== Acyl-CoA synthetase long chain family member 3 (ACSL3) in Bos taurus [F1MEX9] ==

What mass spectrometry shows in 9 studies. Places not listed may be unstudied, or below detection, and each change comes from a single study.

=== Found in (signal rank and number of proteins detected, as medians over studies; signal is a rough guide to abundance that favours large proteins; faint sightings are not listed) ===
* blastocyst — no. 310 of 2200 (2 studies, 240 to 380)
* 8-12 cell embryo — no. 320 of 1600 (1 study)
* 4-6 cell embryo — no. 410 of 1600 (1 study)
* embryo — no. 430 of 1700 (1 study)
* rumen epithelium — no. 850 of 3000 (1 study)
* arcuate nucleus — no. 1300 of 4300 (1 study)
* anterior pituitary — no. 1300 of 3800 (1 study)
* myoblasts — no. 1500 of 4800 (1 study)
* sperm — no. 1300 of 2500 (1 study)
* granulosa cells — no. 1900 of 4100 (1 study)